== Fludarabine versus vehicle in fludarabine-sensitive human HG-3 CLL cells (model 1 culture) ==

Fludarabine is a purine nucleoside analogue; its triphosphate inhibits ribonucleotide reductase and DNA polymerases and is incorporated into DNA, stalling replication. Fludarabine-sensitive HG-3 chronic lymphocytic leukaemia cells were exposed to 2.8 µM fludarabine or 0.1% DMSO for 24 hours and compared by whole-cell SWATH mass spectrometry.

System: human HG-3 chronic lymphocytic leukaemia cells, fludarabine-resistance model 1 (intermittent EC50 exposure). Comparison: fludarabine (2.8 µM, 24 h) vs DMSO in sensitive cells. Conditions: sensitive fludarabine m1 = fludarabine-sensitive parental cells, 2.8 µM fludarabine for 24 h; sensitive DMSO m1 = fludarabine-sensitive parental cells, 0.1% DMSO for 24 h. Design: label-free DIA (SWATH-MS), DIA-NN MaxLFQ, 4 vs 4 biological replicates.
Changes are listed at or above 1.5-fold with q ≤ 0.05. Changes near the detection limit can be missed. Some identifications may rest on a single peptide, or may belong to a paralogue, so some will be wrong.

Of 3532 proteins tested, 1 was higher and none lower in “sensitive fludarabine m1” than in “sensitive DMSO m1”.

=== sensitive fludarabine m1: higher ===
RRM2 (Ribonucleoside-diphosphate reductase subunit M2): 1.7×, q=0.007.

RRM2, the small subunit of ribonucleotide reductase, an enzyme that fludarabine inhibits, rises 1.7-fold; this fits compensation or an accumulation of cells in S phase.